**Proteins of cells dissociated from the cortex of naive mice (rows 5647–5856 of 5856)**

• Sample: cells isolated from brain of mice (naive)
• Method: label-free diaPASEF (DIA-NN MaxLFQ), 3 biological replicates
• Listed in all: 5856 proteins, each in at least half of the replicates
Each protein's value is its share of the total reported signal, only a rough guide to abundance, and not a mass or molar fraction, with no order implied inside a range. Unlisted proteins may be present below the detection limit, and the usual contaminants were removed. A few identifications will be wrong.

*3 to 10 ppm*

| symbol | description |
| --- | --- |
| Abca2 | ATP-binding cassette sub-family A member 2 |
| Abca9 | ATP-binding cassette sub-family A member 9 |
| Abhd13 | Protein ABHD13 |
| Ahi1 | Jouberin |
| Ahsa2 | Activator of 90 kDa heat shock protein ATPase homolog 2 |
| Aldh3b2/Aldh3b1 | Aldehyde dehydrogenase family 3 member B2 |
| Alg3 | Dol-P-Man:Man(5)GlcNAc(2)-PP-Dol alpha-1,3-mannosyltransferase |
| Ankrd27 | Ankyrin repeat domain-containing protein 27 |
| Antxr1 | Anthrax toxin receptor 1 |
| Ap4s1 | AP-4 complex subunit sigma-1 |
| Arhgef17 | Rho guanine nucleotide exchange factor 17 |
| Ark2n | Protein ARK2N |
| Arl2bp | ADP-ribosylation factor-like protein 2-binding protein |
| Asb13 | Ankyrin repeat and SOCS box protein 13 |
| Aspn | Asporin |
| Atm | Serine-protein kinase ATM |
| Atp9b | Probable phospholipid-transporting ATPase IIB |
| Bmpr1a/Bmpr1b | Bone morphogenetic protein receptor type-1A |
| C8b | Complement component C8 beta chain |
| Ccdc28a | Coiled-coil domain-containing 28A |
| Cd180 | CD180 antigen |
| Cd63 | CD63 antigen |
| Cdk19 | Cyclin-dependent kinase 19 |
| Chmp5 | Charged multivesicular body protein 5 |
| Chrna4 | Neuronal acetylcholine receptor subunit alpha-4 |
| Cnnm4 | Metal transporter CNNM4 |
| Cnot10 | CCR4-NOT transcription complex subunit 10 |
| Coro6 | Coronin-6 |
| Cox4i2 | Cytochrome c oxidase subunit 4 isoform 2, mitochondrial |
| Cpeb4 | Cytoplasmic polyadenylation element-binding protein 4 |
| Cradd | Death domain-containing protein CRADD |
| Crhbp | Corticotropin-releasing factor-binding protein |
| Ctdnep1 | CTD nuclear envelope phosphatase 1 |
| Ctsl | Procathepsin L |
| Dab1 | Disabled homolog 1 |
| Dennd5b | DENN domain-containing protein 5B |
| Dennd6a | Protein DENND6A |
| Disp2 | Protein dispatched homolog 2 |
| Dnajb5 | DnaJ homolog subfamily B member 5 |
| Dnajc24 | DnaJ homolog subfamily C member 24 |
| Dnajc30 | DnaJ homolog subfamily C member 30, mitochondrial |
| Dohh | Deoxyhypusine hydroxylase |
| Dop1a | Protein DOP1A |
| Efemp1 | EGF-containing fibulin-like extracellular matrix protein 1 |
| Ehhadh | Peroxisomal bifunctional enzyme |
| Eif2b4 | Translation initiation factor eIF2B subunit delta |
| Elf1 | ETS-related transcription factor Elf-1 |
| Ep400 | E1A-binding protein p400 |
| Erg28 | Ergosterol biosynthetic protein 28 homolog |
| Farp2 | FERM, ARHGEF and pleckstrin domain-containing protein 2 |
| Fbxl18 | F-box and leucine-rich repeat protein 18 |
| Fer | Tyrosine-protein kinase Fer |
| Fig4 | Polyphosphoinositide phosphatase |
| Focad | Focadhesin |
| Gas2l1 | GAS2-like protein 1 |
| Gatb | Glutamyl-tRNA(Gln) amidotransferase subunit B, mitochondrial |
| Gfod2 | Glucose-fructose oxidoreductase domain-containing protein 2 |
| Ggnbp2 | Gametogenetin-binding protein 2 |
| Gnl3l | Guanine nucleotide-binding protein-like 3-like protein |
| Golga4 | Golgin subfamily A member 4 |
| Gpr155 | Lysosomal cholesterol signaling protein |
| Gpr26 | G-protein coupled receptor 26 |
| Gprin3 | G protein-regulated inducer of neurite outgrowth 3 |
| Grb10 | Growth factor receptor-bound protein 10 |
| Gstt2 | Glutathione S-transferase theta-2 |
| Gstt3 | Glutathione S-transferase theta-3 |
| Gxylt1 | Glucoside xylosyltransferase 1 |
| Heatr1 | HEAT repeat-containing protein 1 |
| Herc3 | Hect domain and RLD 3 |
| Hira | Protein HIRA |
| Ikzf3 | Zinc finger protein Aiolos |
| Il6st | Interleukin-6 receptor subunit beta |
| Ilvbl | 2-hydroxyacyl-CoA lyase 2 |
| Ints6 | Integrator complex subunit 6 |
| Ipo13 | Importin-13 |
| Irf3 | Interferon regulatory factor 3 |
| Kcnmb4 | Calcium-activated potassium channel subunit beta-4 |
| Kcnt2 | Potassium channel subfamily T member 2 |
| Kifc3 | Kinesin-like protein KIFC3 |
| Klkb1 | Plasma kallikrein |
| Kptn | KICSTOR complex protein kaptin |
| Lgi4 | Leucine-rich repeat LGI family member 4 |
| Lipt2 | Octanoyl-[acyl-carrier-protein]:protein N-octanoyltransferase LIPT2, mitochondrial |
| Lpin2 | Phosphatidate phosphatase LPIN2 |
| Lyrm9 | LYR motif-containing protein 9 |
| Map3k13 | Mitogen-activated protein kinase kinase kinase 13 |
| Map3k4 | Mitogen-activated protein kinase kinase kinase 4 |
| Map3k6 | Mitogen-activated protein kinase kinase kinase 6 |
| Map4k2 | Mitogen-activated protein kinase kinase kinase kinase 2 |
| Map4k3 | Mitogen-activated protein kinase kinase kinase kinase 3 |
| Mapkap1 | Target of rapamycin complex 2 subunit MAPKAP1 |
| Mcf2l | Guanine nucleotide exchange factor DBS |
| Med10 | Mediator of RNA polymerase II transcription subunit 10 |
| Megf8 | Multiple epidermal growth factor-like domains protein 8 |
| Mpv17 | Mitochondrial inner membrane protein Mpv17 |
| Mrm1 | rRNA methyltransferase 1, mitochondrial |
| Mrps11 | Small ribosomal subunit protein uS11m |
| Mtfmt | Methionyl-tRNA formyltransferase, mitochondrial |
| Mtif2 | Translation initiation factor IF-2, mitochondrial |
| Myd88 | Myeloid differentiation primary response protein MyD88 |
| Naa30 | N-alpha-acetyltransferase 30 |
| Nacc1 | Nucleus accumbens-associated protein 1 |
| Necab3 | N-terminal EF-hand calcium-binding protein 3 |
| Nwd1 | NACHT domain- and WD repeat-containing protein 1 |
| Nxph3 | Neurexophilin-3 |
| Ofd1 | Centriole and centriolar satellite protein OFD1 |
| Opalin | Opalin |
| Panx1 | Pannexin-1 |
| Papss1 | Bifunctional 3'-phosphoadenosine 5'-phosphosulfate synthase 1 |
| Pcdhga9 | Protocadherin gamma A9 |
| Pcnx3 | Pecanex-like protein 3 |
| Pdcd11 | Protein RRP5 homolog |
| Pde5a | cGMP-specific 3',5'-cyclic phosphodiesterase |
| Pdlim7 | PDZ and LIM domain protein 7 |
| Pi4kb | Phosphatidylinositol 4-kinase beta |
| Pip5k1a | Phosphatidylinositol 4-phosphate 5-kinase type-1 alpha |
| Pja2 | E3 ubiquitin-protein ligase Praja-2 |
| Pkhd1l1 | Fibrocystin-L |
| Plcd3 | 1-phosphatidylinositol 4,5-bisphosphate phosphodiesterase delta-3 |
| Poldip3 | Polymerase delta-interacting protein 3 |
| Polg2 | DNA polymerase subunit gamma-2 |
| Polr2h | DNA-directed RNA polymerases I, II, and III subunit RPABC3 |
| Ppp2r2b | Serine/threonine-protein phosphatase 2A 55 kDa regulatory subunit B beta isoform |
| Prickle1 | Prickle-like protein 1 |
| Prph | Peripherin |
| Psme4 | Proteasome activator complex subunit 4 |
| Pum1 | Pumilio homolog 1 |
| Rasgrp1 | RAS guanyl-releasing protein 1 |
| Rassf2 | Ras association domain-containing protein 2 |
| Rgs3 | Regulator of G-protein signaling 3 |
| Rmdn2 | Regulator of microtubule dynamics protein 2 |
| Rpf2 | Ribosome production factor 2 homolog |
| Rprd1a/Rprd1b | Regulation of nuclear pre-mRNA domain-containing protein 1A |
| Scn4a | Sodium channel protein type 4 subunit alpha |
| Sdf4 | 45 kDa calcium-binding protein |
| Sec14l1 | SEC14-like protein 1 |
| Sema4f | Semaphorin-4F |
| Serpinb8 | Serpin B8 |
| Sez6 | Seizure protein 6 |
| Sf3b4 | Splicing factor 3B subunit 4 |
| Sgf29 | SAGA-associated factor 29 |
| Siae | Sialate O-acetylesterase |
| Sike1 | Suppressor of IKBKE 1 |
| Slc36a1 | Proton-coupled amino acid transporter 1 |
| Slc36a2 | Proton-coupled amino acid transporter 2 |
| Smim26 | Gene model 561, (NCBI) |
| Snx11 | Sorting nexin-11 |
| Soat1 | Sterol O-acyltransferase 1 |
| Srpk1 | SRSF protein kinase 1 |
| St3gal5 | Lactosylceramide alpha-2,3-sialyltransferase |
| Stard5 | StAR-related lipid transfer protein 5 |
| Stard7 | StAR-related lipid transfer protein 7, mitochondrial |
| Stradb | STE20-related kinase adapter protein beta |
| Sugct | Succinyl-CoA:glutarate CoA-transferase |
| Syt6 | Synaptotagmin-6 |
| Tdrp | Testis development-related protein |
| Thada | tRNA (32-2'-O)-methyltransferase regulator THADA |
| Thnsl2 | Threonine synthase-like 2 |
| Thoc7 | THO complex subunit 7 homolog |
| Tmbim6 | Bax inhibitor 1 |
| Tmem181a | Transmembrane protein 181A |
| Tmlhe | Trimethyllysine dioxygenase, mitochondrial |
| Trex1 | Three-prime repair exonuclease 1 |
| Tspan6 | Tetraspanin-6 |
| Tspyl4 | Testis-specific Y-encoded-like protein 4 |
| Ttc5 | Tetratricopeptide repeat protein 5 |
| Tub | Tubby protein |
| Ugt8 | 2-hydroxyacylsphingosine 1-beta-galactosyltransferase |
| Unc5d | Netrin receptor UNC5D |
| Urgcp | Up-regulator of cell proliferation |
| Usp12 | Ubiquitin carboxyl-terminal hydrolase 12 |
| Usp39 | Ubiquitin carboxyl-terminal hydrolase 39 |
| Vps37c | Vacuolar protein sorting-associated protein 37C |
| Wdfy2 | WD repeat and FYVE domain-containing protein 2 |
| Wdr43 | WD repeat-containing protein 43 |
| Yipf4 | Protein YIPF4 |
| Zfpl1 | Zinc finger protein-like 1 |
| Zmym1 | Zinc finger, MYM domain-containing 1 |
| Znf598 | E3 ubiquitin-protein ligase ZNF598 |

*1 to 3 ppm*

| gene | protein name |
| --- | --- |
| Abca8b | ABC-type organic anion transporter ABCA8B |
| Adam9 | Disintegrin and metalloproteinase domain-containing protein 9 |
| Adck5 | Uncharacterized aarF domain-containing protein kinase 5 |
| Cdc37l1 | Hsp90 co-chaperone Cdc37-like 1 |
| Cdc73 | Parafibromin |
| Dnajc28 | DnaJ homolog subfamily C member 28 |
| Etnk1 | Ethanolamine kinase 1 |
| Fbxl4 | F-box/LRR-repeat protein 4 |
| Fbxo44 | F-box only protein 44 |
| Fuca2 | Plasma alpha-L-fucosidase |
| Golph3 | Golgi phosphoprotein 3 |
| Grwd1 | Glutamate-rich WD repeat-containing protein 1 |
| Gtf3c3 | General transcription factor IIIC, polypeptide 3 |
| Inppl1 | Phosphatidylinositol 3,4,5-trisphosphate 5-phosphatase 2 |
| Ints4 | Integrator complex subunit 4 |
| Kcnn2 | Small conductance calcium-activated potassium channel protein 2 |
| Lhpp | Phospholysine phosphohistidine inorganic pyrophosphate phosphatase |
| Lrrc24 | Leucine-rich repeat-containing protein 24 |
| Minar2 | Major intrinsically disordered NOTCH2-binding receptor 1-like homolog |
| Mrpl52 | Large ribosomal subunit protein mL52 |
| Nhsl1 | NHS-like protein 1 |
| Notch3 | Neurogenic locus notch homolog protein 3 |
| Nudt7 | Peroxisomal coenzyme A diphosphatase NUDT7 |
| Paat | ATPase PAAT |
| Pcmtd2 | Protein-L-isoaspartate O-methyltransferase domain-containing protein 2 |
| Ptp4a3 | Protein tyrosine phosphatase type IVA 3 |
| Slc25a17 | Peroxisomal membrane protein PMP34 |
| Slitrk2 | SLIT and NTRK-like protein 2 |
| Trpc4ap | Short transient receptor potential channel 4-associated protein |
| Wdsub1 | WD repeat, SAM and U-box domain-containing protein 1 |

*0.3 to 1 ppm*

| gene | protein |
| --- | --- |
| Plpp1 | Phospholipid phosphatase 1 |